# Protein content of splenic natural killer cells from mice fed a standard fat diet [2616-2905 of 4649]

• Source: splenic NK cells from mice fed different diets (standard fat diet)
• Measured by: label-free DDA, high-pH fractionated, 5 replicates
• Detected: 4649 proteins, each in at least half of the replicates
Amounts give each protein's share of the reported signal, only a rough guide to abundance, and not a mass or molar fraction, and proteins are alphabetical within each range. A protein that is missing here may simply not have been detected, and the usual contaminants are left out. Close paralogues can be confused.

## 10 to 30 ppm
• Actr1b – Beta-centractin [Q8R5C5]
• Akap8l – A-kinase anchor protein 8-like [Q9R0L7]
• Ampd2 – AMP deaminase 2 [Q9DBT5]
• Bid – BH3-interacting domain death agonist [P70444]
• Carhsp1 – Calcium-regulated heat stable protein 1 [Q9CR86]
• Cmtm7 – CKLF-like MARVEL transmembrane domain-containing protein 7 [Q9ESD6]
• Crot – Peroxisomal carnitine O-octanoyltransferase [Q9DC50]
• Cwc27 – Spliceosome-associated protein CWC27 homolog [Q3TKY6]
• Dnaja4 – DnaJ homolog subfamily A member 4 [Q9JMC3]
• Dpy19l1 – Protein C-mannosyl-transferase DPY19L1 [A6X919]
• Dyrk1a – Dual specificity tyrosine-phosphorylation-regulated kinase 1A [Q61214]
• E2f4 – Transcription factor E2F4 [Q8R0K9]
• Eif2b2 – Translation initiation factor eIF2B subunit beta [Q99LD9]
• Eif2b4 – Translation initiation factor eIF2B subunit delta [Q61749]
• Elovl1 – Very long chain fatty acid elongase 1 [Q9JLJ5]
• Enpp4 – Bis(5'-adenosyl)-triphosphatase enpp4 [Q8BTJ4]
• Exoc6 – Exocyst complex component 6 [Q8R313]
• Hectd3 – E3 ubiquitin-protein ligase HECTD3 [Q3U487]
• Htatip2 – Protein HTATIP2 [Q9Z2G9]
• Icam2 – Intercellular adhesion molecule 2 [P35330]
• Ints14 – Integrator complex subunit 14 [Q8R3P6]
• Junb – Transcription factor JunB [P09450]
• Kpna2 – Importin subunit alpha-1 [P52293]
• Lemd3 – Inner nuclear membrane protein Man1 [Q9WU40]
• Mtch1 – Mitochondrial carrier homolog 1 [Q791T5]
• Mtmr12 – Myotubularin-related protein 12 [Q80TA6]
• Mtnd5 – NADH-ubiquinone oxidoreductase chain 5 [P03921]
• Ndc1 – Nucleoporin NDC1 [Q8VCB1]
• Ndufa9 – NADH dehydrogenase [ubiquinone] 1 alpha subcomplex subunit 9, mitochondrial [Q9DC69]
• Nipsnap1 – Protein NipSnap homolog 1 [O55125]
• Nln – Neurolysin, mitochondrial [Q91YP2]
• Nol11 – Nucleolar protein 11 [Q8BJW5]
• Pan3 – PAN2-PAN3 deadenylation complex subunit Pan3 [Q640Q5]
• Pdhx – Pyruvate dehydrogenase protein X component, mitochondrial [Q8BKZ9]
• Polr1f – DNA-directed RNA polymerase I subunit RPA43 [Q78WZ7]
• Psap – Prosaposin [Q61207]
• Rabif – Guanine nucleotide exchange factor MSS4 [Q91X96]
• Rpa2 – Replication protein A 32 kDa subunit [Q62193]
• Smc6 – Structural maintenance of chromosomes protein 6 [Q924W5]
• Snx3 – Sorting nexin-3 [O70492]
• Srp19 – Signal recognition particle 19 kDa protein [Q9D7A6]
• Traf1 – TNF receptor-associated factor 1 [P39428]
• Tut1 – Speckle targeted PIP5K1A-regulated poly(A) polymerase [Q8R3F9]
• Utp23 – rRNA-processing protein UTP23 homolog [Q9CX11]
• Vps13c – Intermembrane lipid transfer protein VPS13C [Q8BX70]
• Xrn1 – 5'-3' exoribonuclease 1 [P97789]
• Zgpat – Zinc finger CCCH-type with G patch domain-containing protein [Q8VDM1]

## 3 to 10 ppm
• Aatf – Protein AATF [Q9JKX4]
• Abcg2 – Broad substrate specificity ATP-binding cassette transporter ABCG2 [Q7TMS5]
• Abhd12 – Lysophosphatidylserine lipase ABHD12 [Q99LR1]
• Acadsb – Short/branched chain specific acyl-CoA dehydrogenase, mitochondrial [Q9DBL1]
• Acp6 – Lysophosphatidic acid phosphatase type 6 [Q8BP40]
• Adar – Double-stranded RNA-specific adenosine deaminase [Q99MU3]
• Afdn – Afadin [Q9QZQ1]
• Ago1 – Protein argonaute-1 [Q8CJG1]
• Aim2 – Interferon-inducible protein AIM2 [Q91VJ1]
• Ak2 – Adenylate kinase 2, mitochondrial [Q9WTP6]
• Anapc1 – Anaphase-promoting complex subunit 1 [P53995]
• Arf5 – ADP-ribosylation factor 5 [P84084]
• Arl8b – ADP-ribosylation factor-like protein 8B [Q9CQW2]
• Arrb1 – Beta-arrestin-1 [Q8BWG8]
• Atp6v1d – V-type proton ATPase subunit D [P57746]
• Atp6v1g1 – V-type proton ATPase subunit G 1 [Q9CR51]
• Atxn10 – Ataxin-10 [P28658]
• Bccip – BRCA2 and CDKN1A-interacting protein [Q9CWI3]
• Bcl7b – B-cell CLL/lymphoma 7 protein family member B [Q921K9]
• Bles03 – UPF0696 protein C11orf68 homolog [Q8VD62]
• Bop1 – Ribosome biogenesis protein BOP1 [P97452]
• Brcc3 – Lys-63-specific deubiquitinase BRCC36 [P46737]
• Bud23 – 18S rRNA (guanine-N(7))-methyltransferase [Q9CY21]
• Casc3 – Protein CASC3 [Q8K3W3]
• Cbr4 – 3-oxoacyl-[acyl-carrier-protein] reductase [Q91VT4]
• Cc2d1a – Coiled-coil and C2 domain-containing protein 1A [Q8K1A6]
• Ccdc186 – Coiled-coil domain-containing protein 186 [Q8C9S4]
• Ccs – Copper chaperone for superoxide dismutase [Q9WU84]
• Ccz1 – Vacuolar fusion protein CCZ1 homolog [Q8C1Y8]
• Cdc34 – Ubiquitin-conjugating enzyme E2 R1 [Q8CFI2]
• Cdk5 – Cyclin-dependent kinase 5 [P49615]
• Cdk6 – Cyclin-dependent kinase 6 [Q64261]
• Cebpz – CCAAT/enhancer-binding protein zeta [P53569]
• Cep43 – Centrosomal protein 43 [Q66JX5]
• Cfap20 – Cilia- and flagella-associated protein 20 [Q8BTU1]
• Chmp2b – Charged multivesicular body protein 2b [Q8BJF9]
• Clcc1 – Chloride channel CLIC-like protein 1 [Q99LI2]
• Clec16a – Protein CLEC16A [Q80U30]
• Clptm1l – Lipid scramblase CLPTM1L [Q8BXA5]
• Cnot10 – CCR4-NOT transcription complex subunit 10 [Q8BH15]
• Cnot4 – CCR4-NOT transcription complex subunit 4 [Q8BT14]
• Cnpy3 – Protein canopy homolog 3 [Q9DAU1]
• Cnpy4 – Protein canopy homolog 4 [Q8BQ47]
• Cog2 – Conserved oligomeric Golgi complex subunit 2 [Q921L5]
• Cog5 – Conserved oligomeric Golgi complex subunit 5 [Q8C0L8]
• Cox6b1 – Cytochrome c oxidase subunit 6B1 [P56391]
• Cux1 – Homeobox protein cut-like 1 [P53564]
• Cwc25 – Pre-mRNA-splicing factor CWC25 homolog [Q9DBF7]
• Cwf19l1 – CWF19-like protein 1 [Q8CI33]
• Cxxc1 – CXXC-type zinc finger protein 1 [Q9CWW7]
• Cyp51a1 – Lanosterol 14-alpha demethylase [Q8K0C4]
• Czib – CXXC motif containing zinc binding protein [Q8BHG2]
• Dcaf7 – DDB1- and CUL4-associated factor 7 [P61963]
• Ddx50 – ATP-dependent RNA helicase DDX50 [Q99MJ9]
• Ddx55 – ATP-dependent RNA helicase DDX55 [Q6ZPL9]
• Dennd10 – DENN domain-containing protein 10 [Q9D8N2]
• Dennd4b – DENN domain-containing protein 4B [Q3U1Y4]
• Dera – Deoxyribose-phosphate aldolase [Q91YP3]
• Dgcr8 – Microprocessor complex subunit DGCR8 [Q9EQM6]
• Dgka – Diacylglycerol kinase alpha [O88673]
• Dimt1 – Dimethyladenosine transferase [Q9D0D4]
• Dlgap4 – Disks large-associated protein 4 [B1AZP2]
• Dnaja3 – DnaJ homolog subfamily A member 3, mitochondrial [Q99M87]
• Eci2 – Enoyl-CoA delta isomerase 2 [Q9WUR2]
• Edc3 – Enhancer of mRNA-decapping protein 3 [Q8K2D3]
• Elp2 – Elongator complex protein 2 [Q91WG4]
• Elp3 – Elongator complex protein 3 [Q9CZX0]
• Emc3 – ER membrane protein complex subunit 3 [Q99KI3]
• Endod1 – Endonuclease domain-containing 1 protein [Q8C522]
• Enoph1 – Enolase-phosphatase E1 [Q8BGB7]
• Ergic3 – Endoplasmic reticulum-Golgi intermediate compartment protein 3 [Q9CQE7]
• Fam114a2 – Protein FAM114A2 [Q8VE88]
• Fmo4 – Dimethylaniline monooxygenase [N-oxide-forming] 4 [Q8VHG0]
• Furin – Furin [P23188]
• Glul – Glutamine synthetase [P15105]
• Gmeb1 – Glucocorticoid modulatory element-binding protein 1 [Q9JL60]
• Gnl1 – Guanine nucleotide-binding protein-like 1 [P36916]
• Golph3 – Golgi phosphoprotein 3 [Q9CRA5]
• Gpalpp1 – GPALPP motifs-containing protein 1 [Q69ZC8]
• Gpatch8 – G patch domain-containing protein 8 [A2A6A1]
• Gpr18 – N-arachidonyl glycine receptor [Q8K1Z6]
• Gripap1 – GRIP1-associated protein 1 [Q8VD04]
• Gtf3c4 – General transcription factor 3C polypeptide 4 [Q8BMQ2]
• H2-T23 – H-2 class I histocompatibility antigen, D-37 alpha chain [P06339]
• Hace1 – E3 ubiquitin-protein ligase HACE1 [Q3U0D9]
• Hagh – Hydroxyacylglutathione hydrolase, mitochondrial [Q99KB8]
• Hccs – Holocytochrome c-type synthase [P53702]
• Heatr5b – HEAT repeat-containing protein 5B [Q8C547]
• Hgsnat – Heparan-alpha-glucosaminide N-acetyltransferase [Q3UDW8]
• Hmbs – Porphobilinogen deaminase [P22907]
• Hspa13 – Heat shock 70 kDa protein 13 [Q8BM72]
• Hypk – Huntingtin-interacting protein K [Q9CR41]
• Iah1 – Isoamyl acetate-hydrolyzing esterase 1 homolog [Q9DB29]
• Igkc – Immunoglobulin kappa constant [P01837]
• Ints4 – Integrator complex subunit 4 [Q8CIM8]
• Ipo11 – Importin-11 [Q8K2V6]
• Irak2 – Interleukin-1 receptor-associated kinase-like 2 [Q8CFA1]
• Irf2bp2 – Interferon regulatory factor 2-binding protein 2 [E9Q1P8]
• Irf9 – Interferon regulatory factor 9 [Q61179]
• Irs2 – Insulin receptor substrate 2 [P81122]
• Isg15 – Ubiquitin-like protein ISG15 [Q64339]
• Jup – Junction plakoglobin [Q02257]
• Kat7 – Histone acetyltransferase KAT7 [Q5SVQ0]
• Ktn1 – Kinectin [Q61595]
• Larp4b – La-related protein 4B [Q6A0A2]
• Lemd2 – LEM domain-containing protein 2 [Q6DVA0]
• Lmf1 – Lipase maturation factor 1 [Q3U3R4]
• Lrch4 – Leucine-rich repeat and calponin homology domain-containing protein 4 [Q921G6]
• Mak16 – Protein MAK16 homolog [Q8BGS0]
• Map1lc3b – Microtubule-associated protein 1 light chain 3 beta [Q9CQV6]
• Map2k6 – Dual specificity mitogen-activated protein kinase kinase 6 [P70236]
• Map3k2 – Mitogen-activated protein kinase kinase kinase 2 [Q61083]
• Mcm3ap – Germinal-center associated nuclear protein [Q9WUU9]
• Mdp1 – Magnesium-dependent phosphatase 1 [Q9D967]
• Med12 – Mediator of RNA polymerase II transcription subunit 12 [A2AGH6]
• Med23 – Mediator of RNA polymerase II transcription subunit 23 [Q80YQ2]
• Mettl16 – RNA N(6)-adenosine-methyltransferase METTL16 [Q9CQG2]
• Mob3a – MOB kinase activator 3A [Q8BSU7]
• Mon2 – Protein MON2 homolog [Q80TL7]
• Morf4l2 – Mortality factor 4-like protein 2 [Q9R0Q4]
• Mphosph10 – U3 small nucleolar ribonucleoprotein protein MPP10 [Q810V0]
• Mrps35 – Small ribosomal subunit protein mS35 [Q8BJZ4]
• Mthfd2 – Bifunctional methylenetetrahydrofolate dehydrogenase/cyclohydrolase, mitochondrial [P18155]
• Mtpap – Poly(A) RNA polymerase, mitochondrial [Q9D0D3]
• Mycbp2 – E3 ubiquitin-protein ligase MYCBP2 [Q7TPH6]
• Myo1c – Unconventional myosin-Ic [Q9WTI7]
• Nabp1 – SOSS complex subunit B2 [Q8BGW5]
• Ncapd2 – Condensin complex subunit 1 [Q8K2Z4]
• Ncoa5 – Nuclear receptor coactivator 5 [Q91W39]
• Ndufa12 – NADH dehydrogenase [ubiquinone] 1 alpha subcomplex subunit 12 [Q7TMF3]
• Ndufs6 – NADH dehydrogenase [ubiquinone] iron-sulfur protein 6, mitochondrial [P52503]
• Nif3l1 – NIF3-like protein 1 [Q9EQ80]
• Nisch – Nischarin [Q80TM9]
• Nr2c2 – Nuclear receptor subfamily 2 group C member 2 [P49117]
• Nr3c1 – Glucocorticoid receptor [P06537]
• Ntan1 – Protein N-terminal asparagine amidohydrolase [Q64311]
• Nubp2 – Cytosolic Fe-S cluster assembly factor NUBP2 [Q9R061]
• Osbpl9 – Oxysterol-binding protein-related protein 9 [A2A8Z1]
• Otulin – Ubiquitin thioesterase otulin [Q3UCV8]
• Pals2 – Protein PALS2 [Q9JLB0]
• Patl1 – Protein PAT1 homolog 1 [Q3TC46]
• Pcid2 – PCI domain-containing protein 2 [Q8BFV2]
• Pcif1 – mRNA (2'-O-methyladenosine-N(6)-)-methyltransferase [P59114]
• Pctp – Phosphatidylcholine transfer protein [P53808]
• Pdcl – Phosducin-like protein [Q9DBX2]
• Pdpk1 – 3-phosphoinositide-dependent protein kinase 1 [Q9Z2A0]
• Pdxdc1 – Pyridoxal-dependent decarboxylase domain-containing protein 1 [Q99K01]
• Pex14 – Peroxisomal membrane protein PEX14 [Q9R0A0]
• Pex5 – Peroxisomal targeting signal 1 receptor [O09012]
• Pfdn2 – Prefoldin subunit 2 [O70591]
• Pggt1b – Geranylgeranyl transferase type-1 subunit beta [Q8BUY9]
• Pgls – 6-phosphogluconolactonase [Q9CQ60]
• Phf2 – Lysine-specific demethylase PHF2 [Q9WTU0]
• Pigk – GPI-anchor transamidase [Q9CXY9]
• Pik3ap1 – Phosphoinositide 3-kinase adapter protein 1 [Q9EQ32]
• Plin3 – Perilipin-3 [Q9DBG5]
• Pnisr – Arginine/serine-rich protein PNISR [A2AJT4]
• Pno1 – RNA-binding protein PNO1 [Q9CPS7]
• Pola2 – DNA polymerase alpha subunit B [P33611]
• Polr1a – DNA-directed RNA polymerase I subunit RPA1 [O35134]
• Polr2h – DNA-directed RNA polymerases I, II, and III subunit RPABC3 [Q923G2]
• Ppp4r3b – Serine/threonine-protein phosphatase 4 regulatory subunit 3B [Q922R5]
• Prpf39 – Pre-mRNA-processing factor 39 [Q8K2Z2]
• Psmf1 – Proteasome inhibitor PI31 subunit [Q8BHL8]
• Pus10 – tRNA pseudouridine synthase Pus10 [Q9D3U0]
• Qtrt1 – Queuine tRNA-ribosyltransferase catalytic subunit 1 [Q9JMA2]
• Rab22a – Ras-related protein Rab-22A [P35285]
• Rab32 – Ras-related protein Rab-32 [Q9CZE3]
• Rab3d – Ras-related protein Rab-3D [P35276]
• Rab43 – Ras-related protein Rab-43 [Q8CG50]
• Rab5a – Ras-related protein Rab-5A [Q9CQD1]
• Rabggta – Geranylgeranyl transferase type-2 subunit alpha [Q9JHK4]
• Rad54l2 – Helicase ARIP4 [Q99NG0]
• Ranbp9 – Ran-binding protein 9 [P69566]
• Rbck1 – RanBP-type and C3HC4-type zinc finger-containing protein 1 [Q9WUB0]
• Rbks – Ribokinase [Q8R1Q9]
• Rbm7 – RNA-binding protein 7 [Q9CQT2]
• Rbms1 – RNA-binding motif, single-stranded-interacting protein 1 [Q91W59]
• Rhot1 – Mitochondrial Rho GTPase 1 [Q8BG51]
• Rictor – Rapamycin-insensitive companion of mTOR [Q6QI06]
• Ripk3 – Receptor-interacting serine/threonine-protein kinase 3 [Q9QZL0]
• Ripor2 – Rho family-interacting cell polarization regulator 2 [Q80U16]
• Rp2 – Protein XRP2 [Q9EPK2]
• Rpf2 – Ribosome production factor 2 homolog [Q9JJ80]
• Rrp15 – RRP15-like protein [Q9CYX7]
• Rsbn1 – Lysine-specific demethylase 9 [Q80T69]
• Samsn1 – SAM domain-containing protein SAMSN-1 [P57725]
• Saraf – Store-operated calcium entry-associated regulatory factor [Q8R3Q0]
• Sdcbp – Syntenin-1 [O08992]
• Sde2 – Splicing regulator SDE2 [Q8K1J5]
• Sell – L-selectin [P18337]
• Senp3 – Sentrin-specific protease 3 [Q9EP97]
• Sh2d3c – SH2 domain-containing protein 3C [Q9QZS8]
• Sh3glb1 – Endophilin-B1 [Q9JK48]
• Siae – Sialate O-acetylesterase [P70665]
• Skap2 – Src kinase-associated phosphoprotein 2 [Q3UND0]
• Slain2 – SLAIN motif-containing protein 2 [Q8CI08]
• Slc1a5 – Neutral amino acid transporter B(0) [P51912]
• Slc2a3 – Solute carrier family 2, facilitated glucose transporter member 3 [P32037]
• Smg1 – Serine/threonine-protein kinase SMG1 [Q8BKX6]
• Snx27 – Sorting nexin-27 [Q3UHD6]
• Sp3 – Transcription factor Sp3 [O70494]
• Sppl2a – Signal peptide peptidase-like 2A [Q9JJF9]
• Sumo3 – Small ubiquitin-related modifier 3 [Q9Z172]
• Surf4 – Surfeit locus protein 4 [Q64310]
• Swap70 – Switch-associated protein 70 [Q6A028]
• Syf2 – Pre-mRNA-splicing factor SYF2 [Q9D198]
• Sytl3 – Synaptotagmin-like protein 3 [Q99N48]
• Szrd1 – SUZ RNA-binding domain-containing [Q6NXN1]
• Tatdn1 – Deoxyribonuclease TATDN1 [Q6P8M1]
• Tbc1d8b – TBC1 domain family member 8B [A3KGB4]
• Tbl1x – F-box-like/WD repeat-containing protein TBL1X [Q9QXE7]
• Tbpl1 – TATA box-binding protein-like 1 [P62340]
• Terf2 – Telomeric repeat-binding factor 2 [O35144]
• Tfeb – Transcription factor EB [Q9R210]
• Thoc7 – THO complex subunit 7 homolog [Q7TMY4]
• Timm23 – Mitochondrial import inner membrane translocase subunit Tim23 [Q9WTQ8]
• Tmem160 – Transmembrane protein 160 [Q9D938]
• Tmem209 – Transmembrane protein 209 [Q8BRG8]
• Toe1 – Target of EGR1 protein 1 [Q9D2E2]
• Traf2 – TNF receptor-associated factor 2 [P39429]
• Tram1 – Translocating chain-associated membrane protein 1 [Q91V04]
• Trmt5 – tRNA (guanine(37)-N(1))-methyltransferase [Q9D0C4]
• Tuba8 – Tubulin alpha-8 chain [Q9JJZ2]
• Ubfd1 – Ubiquitin domain-containing protein UBFD1 [Q78JW9]
• Ubl5 – Ubiquitin-like protein 5 [Q9EPV8]
• Ubqln4 – Ubiquilin-4 [Q99NB8]
• Ubr7 – Putative E3 ubiquitin-protein ligase UBR7 [Q8BU04]
• Ugcg – Ceramide glucosyltransferase [O88693]
• Uimc1 – BRCA1-A complex subunit RAP80 [Q5U5Q9]
• Uqcrq – Cytochrome b-c1 complex subunit 8 [Q9CQ69]
• Usp8 – Ubiquitin carboxyl-terminal hydrolase 8 [Q80U87]
• Utp14a – U3 small nucleolar RNA-associated protein 14 homolog A [Q640M1]
• Wdr37 – WD repeat-containing protein 37 [Q8CBE3]
• Wdr75 – WD repeat-containing protein 75 [Q3U821]
• Wdr76 – WD repeat-containing protein 76 [A6PWY4]
• Wiz – Protein Wiz [O88286]
• Wtap – Pre-mRNA-splicing regulator WTAP [Q9ER69]
• Yipf4 – Protein YIPF4 [Q8C407]
• Yrdc – Threonylcarbamoyl-AMP synthase [Q3U5F4]
• Znf143 – Zinc finger protein 143 [O70230]
• Znf687 – Zinc finger protein 687 [Q9D2D7]
• Zzef1 – Zinc finger ZZ-type and EF-hand domain-containing protein 1 [Q5SSH7]